== Mus musculus P03976 (Ig kappa chain V-II region 17S29.1) ==

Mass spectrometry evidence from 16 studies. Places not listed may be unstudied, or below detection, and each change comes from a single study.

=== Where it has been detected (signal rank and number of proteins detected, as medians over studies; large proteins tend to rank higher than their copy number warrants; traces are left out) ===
- blood plasma: no. 190 of 630 (8 studies, middle half 160 to 210)
- ascites: no. 310 of 1500 (2 studies, 250 to 380)
- blood serum: no. 300 of 600 (2 studies, 240 to 350)
- subcutaneous white adipose tissue: no. 4300 of 6900 (2 studies, 3600 to 4900)

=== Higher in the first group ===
- splenic follicular B cells from mice, sorted and activated in culture with anti-IgM and IL-4 for 24 h | Myc knockout vs control | 1.6× (n=3)
- blood plasma of C57BL/6 (Black) mice | 12 days after Trypanosoma brucei brucei infection vs before infection, in control Black mice | 3.5× (n=3)
- blood plasma of haptoglobin-knockout mice | 12 days after Trypanosoma brucei brucei infection vs before infection, in haptoglobin-knockout mice | 13× (n=3)
- lung of adult C57BL/6J mice | Adh5 knockout vs wild type, both bleomycin-treated | 1.4× (n=3)
- back skin of adult mice | imiquimod with vehicle gel vs vehicle gel only | 2.7× (n=6)

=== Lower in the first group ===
- B cells purified from lymph nodes of adult C57BL/6 mice | anti-CD40 + IL-4 (40 h) vs naive | 1.9× (n=3)
- B cells purified from lymph nodes of adult C57BL/6 mice | anti-IgM + anti-CD40 (40 h) vs naive | 1.6× (n=3)
- B cells purified from lymph nodes of adult C57BL/6 mice | anti-IgM + anti-CD40 + IL-4 (40 h) vs naive | 2.4× (n=3)
- B cells purified from lymph nodes of adult C57BL/6 mice | anti-IgM + IL-4 (40 h) vs naive | 3.2× (n=3)